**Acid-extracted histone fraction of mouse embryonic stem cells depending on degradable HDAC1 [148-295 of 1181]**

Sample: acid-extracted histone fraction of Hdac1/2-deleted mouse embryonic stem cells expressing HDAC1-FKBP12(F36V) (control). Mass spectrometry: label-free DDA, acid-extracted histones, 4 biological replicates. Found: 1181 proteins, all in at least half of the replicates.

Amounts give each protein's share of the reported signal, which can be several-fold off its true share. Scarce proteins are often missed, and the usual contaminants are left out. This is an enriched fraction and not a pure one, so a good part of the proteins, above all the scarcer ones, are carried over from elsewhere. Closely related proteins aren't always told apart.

  Sub1 (Activated RNA polymerase II transcriptional coactivator p15) | 0.078%, known location: nucleus
  Lyar (Cell growth-regulating nucleolar protein) | 0.077%, known location: nucleus and nucleolus
  Rpl28 (Large ribosomal subunit protein eL28) | 0.076%, known location: cytoplasm
  Rpl10a (Large ribosomal subunit protein uL1) | 0.075%, known location: cytoplasm
  Rps9 (Small ribosomal subunit protein uS4) | 0.075%, known location: cytoplasm and nucleus
  Ptma (Prothymosin alpha) | 0.073%, known location: nucleus
  Fyttd1 (UAP56-interacting factor) | 0.072%, known location: nucleus and nucleoplasm
  Srrm1 (Serine/arginine repetitive matrix protein 1) | 0.072%, known location: nucleus
  Rps11 (Small ribosomal subunit protein uS17) | 0.071%, known location: cytoplasm and nucleus
  Lrrc59 (Leucine-rich repeat-containing protein 59) | 0.071%, known location: microsome membrane and endoplasmic reticulum
  Tfam (Transcription factor A, mitochondrial) | 0.07%, known location: mitochondrion and nucleus
  Slx9 (Ribosome biogenesis protein SLX9 homolog) | 0.07%, known location: nucleus and nucleolus
  Ilf3 (Interleukin enhancer-binding factor 3) | 0.07%, known location: nucleus and nucleolus
  Lmnb1 (Lamin-B1) | 0.07%, known location: nucleus
  Sptbn1 (Spectrin beta chain, non-erythrocytic 1) | 0.069%, known location: cytoplasm and cytoskeleton
  Hspe1 (10 kDa heat shock protein, mitochondrial) | 0.069%, known location: mitochondrion
  Ctnna1 (Catenin alpha-1) | 0.069%, known location: cytoplasm and cytoskeleton
  Rpl39 (Large ribosomal subunit protein eL39) | 0.068%, known location: cytoplasm
  Ftl1 (Ferritin light chain 1) | 0.068%, known location: cytoplasm and cytoplasmic vesicle
  Rpl30 (Large ribosomal subunit protein eL30) | 0.068%, known location: cytoplasm
  Sf1 (Splicing factor 1) | 0.067%, known location: nucleus
  Elavl1 (ELAV-like protein 1) | 0.067%, known location: cytoplasm and nucleus
  Atp5f1b (ATP synthase F(1) complex catalytic subunit beta, mitochondrial) | 0.066%, known location: mitochondrion
  Ywhaz (14-3-3 protein zeta/delta) | 0.065%, known location: cytoplasm and melanosome
  Ubtf (Nucleolar transcription factor 1) | 0.065%, known location: nucleus and nucleolus
  Snrpc (U1 small nuclear ribonucleoprotein C) | 0.065%, known location: nucleus
  Ppan (Suppressor of SWI4 1 homolog) | 0.063%, known location: nucleus and nucleolus
  Meaf6 (Chromatin modification-related protein MEAF6) | 0.061%, known location: nucleus and nucleolus
  Lin28a (Protein lin-28 homolog A) | 0.059%, known location: cytoplasm and rough endoplasmic reticulum
  Snrpa1 (U2 small nuclear ribonucleoprotein A') | 0.059%, known location: nucleus
  Caprin1 (Caprin-1) | 0.059%, known location: cytoplasm and cytoplasmic ribonucleoprotein granule
  Rpl11 (Large ribosomal subunit protein uL5) | 0.059%, known location: nucleus and nucleolus
  Sap18 (Histone deacetylase complex subunit SAP18) | 0.058%, known location: nucleus and cytoplasm
  Wbp11 (WW domain-binding protein 11) | 0.058%, known location: nucleus and cytoplasm
  Rrp1b (Ribosomal RNA processing protein 1 homolog B) | 0.057%, known location: nucleus and nucleolus
  Hspd1 (60 kDa heat shock protein, mitochondrial) | 0.056%, known location: mitochondrion
  Nup50 (Nuclear pore complex protein Nup50) | 0.056%, known location: nucleus and nuclear pore complex
  Fubp1 (Far upstream element-binding protein 1) | 0.055%, known location: nucleus
  Ddx47 (Probable ATP-dependent RNA helicase DDX47) | 0.055%, known location: nucleus and nucleolus
  Flna (Filamin-A) | 0.054%, known location: cytoplasm and cell cortex
  Fsaf1 (40S small subunit processome assembly factor 1) | 0.054%, known location: chromosome and nucleus
  Pcnp (PEST proteolytic signal-containing nuclear protein) | 0.053%, known location: nucleus
  Ahctf1 (Protein ELYS) | 0.053%, known location: chromosome and centromere
  Naca (Nascent polypeptide-associated complex subunit alpha) | 0.053%, known location: cytoplasm and nucleus
  Rps5 (Small ribosomal subunit protein uS7) | 0.053%, known location: cytoplasm and nucleus
  Pcbp1 (Poly(rC)-binding protein 1) | 0.053%, known location: nucleus and cytoplasm
  Ckap2 (Cytoskeleton-associated protein 2) | 0.052%, known location: cytoplasm and cytoskeleton
  Rpl27a (Large ribosomal subunit protein uL15) | 0.052%, known location: cytoplasm
  Ddx18 (ATP-dependent RNA helicase DDX18) | 0.052%, known location: nucleus and nucleolus
  Gatad2a (Transcriptional repressor p66 alpha) | 0.051%, known location: nucleus and chromosome
  Rps23 (Small ribosomal subunit protein uS12) | 0.05%, known location: cytoplasm and cytosol
  Eif2s2 (Eukaryotic translation initiation factor 2 subunit 2) | 0.05%, known location: cytoplasm and cytosol
  Sf3b4 (Splicing factor 3B subunit 4) | 0.05%, known location: nucleus
  Rpsa (Small ribosomal subunit protein uS2) | 0.048%, known location: cell membrane and cytoplasm
  Smarce1 (SWI/SNF-related matrix-associated actin-dependent regulator of chromatin subfamily E member 1) | 0.048%, known location: nucleus
  Edf1 (Endothelial differentiation-related factor 1) | 0.047%, known location: cytoplasm and nucleus
  Rack1 (Small ribosomal subunit protein RACK1) | 0.047%, known location: cell membrane and cytoplasm
  Pa2g4 (Proliferation-associated protein 2G4) | 0.046%, known location: cytoplasm and nucleus
  Vdac1 (Non-selective voltage-gated ion channel VDAC1) | 0.046%, known location: mitochondrion and cell membrane
  Adss2 (Adenylosuccinate synthetase isozyme 2) | 0.046%, known location: cytoplasm and mitochondrion
  Lire1 (LINE-1 retrotransposable element ORF1 protein) | 0.046%, known location: nucleus and nucleolus
  Rbm34 (RNA-binding protein 34) | 0.046%, known location: nucleus and nucleolus
  Surf6 (Surfeit locus protein 6) | 0.044%, known location: nucleus and nucleoplasm
  Tmsb10 (Thymosin beta-10) | 0.044%, known location: cytoplasm and cytoskeleton
  Ddx39b (Spliceosome RNA helicase Ddx39b) | 0.044%, known location: nucleus and cytoplasm
  Eif5a (Eukaryotic translation initiation factor 5A-1) | 0.043%, known location: cytoplasm and nucleus
  Hspb1 (Heat shock protein beta-1) | 0.043%, known location: cytoplasm and nucleus
  Dppa4 (Developmental pluripotency-associated protein 4) | 0.043%, known location: nucleus
  Rrs1 (Ribosome biogenesis regulatory protein homolog) | 0.041%, known location: nucleus and nucleolus
  Ppib (Peptidyl-prolyl cis-trans isomerase B) | 0.04%, known location: endoplasmic reticulum and melanosome
  Snrpb2 (U2 small nuclear ribonucleoprotein B'') | 0.04%, known location: nucleus
  Rps21 (Small ribosomal subunit protein eS21) | 0.04%, known location: cytoplasm and cytosol
  Cct8 (T-complex protein 1 subunit theta) | 0.04%, known location: cytoplasm and cytoskeleton
  Fubp3 (Far upstream element (FUSE)-binding protein 3) | 0.04%
  Eif4a1 (Eukaryotic initiation factor 4A-I) | 0.04%, known location: cytoplasm and perinuclear region
  Utp14a (U3 small nucleolar RNA-associated protein 14 homolog A) | 0.039%, known location: nucleus and nucleolus
  Fkbp3 (Peptidyl-prolyl cis-trans isomerase FKBP3) | 0.039%, known location: nucleus
  Sfpq (Splicing factor, proline- and glutamine-rich) | 0.039%, known location: nucleus and cytoplasm
  Btf3 (Transcription factor BTF3) | 0.038%, known location: cytoplasm and nucleus
  Tcof1 (Treacle protein) | 0.038%, known location: nucleus and nucleolus
  Rybp (RING1 and YY1-binding protein) | 0.038%, known location: nucleus and cytoplasm
  Rps8 (Small ribosomal subunit protein eS8) | 0.037%, known location: cytoplasm and membrane
  Hnrnpu (Heterogeneous nuclear ribonucleoprotein U) | 0.037%, known location: nucleus and chromosome
  Rpl32 (Large ribosomal subunit protein eL32) | 0.036%, known location: cytoplasm
  Rpl7l1 (Large ribosomal subunit protein uL30-like 1) | 0.036%
  Cdca8 (Borealin) | 0.036%, known location: nucleus and nucleolus
  Zdbf2 (DBF4-type zinc finger-containing protein 2 homolog) | 0.036%, found in 3 of 4
  Rpl9 (Large ribosomal subunit protein uL6) | 0.035%, known location: cytoplasm
  Ewsr1 (RNA-binding protein EWS) | 0.035%, known location: nucleus and cytoplasm
  Pno1 (RNA-binding protein PNO1) | 0.034%, known location: nucleus and nucleolus
  Rps17 (Small ribosomal subunit protein eS17) | 0.034%, known location: cytoplasm and nucleus
  Ccdc86 (Coiled-coil domain-containing protein 86) | 0.034%, known location: nucleus and chromosome
  Mecp2 (Methyl-CpG-binding protein 2) | 0.034%, known location: nucleus
  Hnrnpa1 (Heterogeneous nuclear ribonucleoprotein A1) | 0.034%, known location: nucleus and cytoplasm
  Myl12b/Myl9 (Myosin regulatory light chain 12B) | 0.034%
  Slc25a5 (ADP/ATP translocase 2) | 0.034%, known location: mitochondrion and membrane
  Ppih (Peptidyl-prolyl cis-trans isomerase H) | 0.033%, known location: nucleus and cytoplasm
  Mdh2 (Malate dehydrogenase, mitochondrial) | 0.033%, known location: mitochondrion
  Aldoa (Fructose-bisphosphate aldolase A) | 0.033%, known location: cytoplasm and myofibril
  Ppp2r1a (Serine/threonine-protein phosphatase 2A 65 kDa regulatory subunit A alpha isoform) | 0.033%, known location: cytoplasm and nucleus
  Eef2 (Elongation factor 2) | 0.033%, known location: cytoplasm and nucleus
  Atxn2l (Ataxin-2-like protein) | 0.032%, known location: membrane and cytoplasm
  Rpl13a (Large ribosomal subunit protein uL13) | 0.032%, known location: cytoplasm
  Frg1 (Protein FRG1) | 0.032%, known location: nucleus and cajal body
  Lsm8 (U6 snRNA-associated Sm-like protein LSm8) | 0.031%, known location: nucleus
  Rps27l (Small ribosomal subunit protein eS27-like) | 0.031%
  Sf3a2 (Splicing factor 3A subunit 2) | 0.031%, known location: nucleus
  Exosc6 (Exosome complex component MTR3) | 0.03%, known location: cytoplasm and nucleus
  Txn (Thioredoxin) | 0.03%, known location: nucleus and cytoplasm
  Hdgfl2 (Hepatoma-derived growth factor-related protein 2) | 0.029%, known location: cytoplasm and nucleus
  Rplp0 (Large ribosomal subunit protein uL10) | 0.029%, known location: nucleus and cytoplasm
  Hspa5 (Endoplasmic reticulum chaperone BiP) | 0.029%, known location: endoplasmic reticulum and melanosome
  Hspa4 (Heat shock 70 kDa protein 4) | 0.028%, known location: cytoplasm
  Cct3 (T-complex protein 1 subunit gamma) | 0.028%, known location: cytoplasm
  Exosc5 (Exosome complex component RRP46) | 0.028%, known location: nucleus and nucleolus
  Rpl19 (Large ribosomal subunit protein eL19) | 0.028%, known location: cytoplasm
  Ccdc12 (Coiled-coil domain-containing protein 12) | 0.028%
  Flnb (Filamin-B) | 0.028%, known location: cytoplasm and cell cortex
  Nop2 (28S rRNA (cytosine-C(5))-methyltransferase) | 0.028%, known location: nucleus and nucleolus
  Cggbp1 (CGG triplet repeat-binding protein 1) | 0.028%, known location: nucleus
  Hmgn5 (High mobility group nucleosome-binding domain-containing protein 5) | 0.027%, known location: nucleus
  Rps27 (Small ribosomal subunit protein eS27) | 0.027%, known location: cytoplasm and nucleus
  Rpl3 (Large ribosomal subunit protein uL3) | 0.027%, known location: nucleus and nucleolus
  Hnrnpa3 (Heterogeneous nuclear ribonucleoprotein A3) | 0.026%, known location: nucleus
  Srrm2 (Serine/arginine repetitive matrix protein 2) | 0.026%, known location: nucleus
  H1-0 (Histone H1.0) | 0.026%, known location: nucleus and chromosome
  Dimt1 (Dimethyladenosine transferase) | 0.026%, known location: nucleus and nucleoplasm
  Cwc15 (Spliceosome-associated protein CWC15 homolog) | 0.026%, known location: nucleus
  Mcm3 (DNA replication licensing factor MCM3) | 0.026%, known location: nucleus and chromosome
  Rpl26 (Large ribosomal subunit protein uL24) | 0.026%, known location: cytoplasm
  Pgk1 (Phosphoglycerate kinase 1) | 0.026%, known location: cytoplasm and cytosol
  Ywhaq (14-3-3 protein theta) | 0.026%, known location: cytoplasm
  Sox2 (Transcription factor SOX-2) | 0.026%, known location: nucleus and cytoplasm
  Srfbp1 (Serum response factor-binding protein 1) | 0.025%, known location: cytoplasm and perinuclear region
  Atp5f1a (ATP synthase F(1) complex subunit alpha, mitochondrial) | 0.025%, known location: mitochondrion and cell membrane
  Eif2a (Eukaryotic translation initiation factor 2A) | 0.025%
  Trir (Telomerase RNA component interacting RNase) | 0.025%
  Gnl3 (Guanine nucleotide-binding protein-like 3) | 0.025%, known location: nucleus and nucleolus
  Nup35 (Nucleoporin NUP35) | 0.024%, known location: nucleus and nuclear pore complex
  Incenp (Inner centromere protein) | 0.024%, known location: chromosome and centromere
  Rrp12 (RRP12-like protein) | 0.024%, known location: nucleus and nucleolus
  Ruvbl1 (RuvB-like 1) | 0.024%, known location: nucleus and nucleoplasm
  Myl6 (Myosin light polypeptide 6) | 0.023%
  Psat1 (Phosphoserine aminotransferase) | 0.023%
  Gar1 (H/ACA ribonucleoprotein complex subunit 1) | 0.023%, known location: nucleus and nucleolus
  2310022A10Rik (Uncharacterized protein C19orf47 homolog) | 0.023%
  Rrp15 (RRP15-like protein) | 0.023%
  Raver1 (Ribonucleoprotein PTB-binding 1) | 0.022%, known location: nucleus and cytoplasm